# Acalabrutinib (100 nM) competition of XO44 kinase-probe labelling in human MV4-11 cells

Acalabrutinib is a second-generation covalent BTK inhibitor that binds Cys481 in the ATP pocket. MV4-11 leukaemia cells were pretreated with the drug or vehicle and then labelled with XO44, a broad kinase probe that reacts with the catalytic lysine. Probe-labelled proteins were enriched on streptavidin and quantified label-free. A kinase whose probe capture falls after drug pretreatment is read as engaged by the drug inside cells.

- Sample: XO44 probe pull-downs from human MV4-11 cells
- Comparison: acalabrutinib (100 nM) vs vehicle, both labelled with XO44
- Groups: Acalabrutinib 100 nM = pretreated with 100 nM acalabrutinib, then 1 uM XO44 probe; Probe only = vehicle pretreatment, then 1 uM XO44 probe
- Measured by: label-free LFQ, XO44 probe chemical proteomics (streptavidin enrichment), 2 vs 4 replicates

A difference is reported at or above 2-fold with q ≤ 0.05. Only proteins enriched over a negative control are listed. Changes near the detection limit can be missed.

Of 187 proteins tested, none was higher and 2 lower in “Acalabrutinib 100 nM” than in “Probe only”.

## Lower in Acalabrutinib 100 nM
{"gene": "BTK", "fold change": "8.2-fold", "q": "3e-06"}
{"gene": "TEC", "fold change": "8-fold", "q": 0.0001}

BTK and the closely related Tec-family kinase TEC lose probe labelling at this dose. TEC carries a cysteine at the equivalent position to BTK Cys481, which fits covalent engagement by acalabrutinib.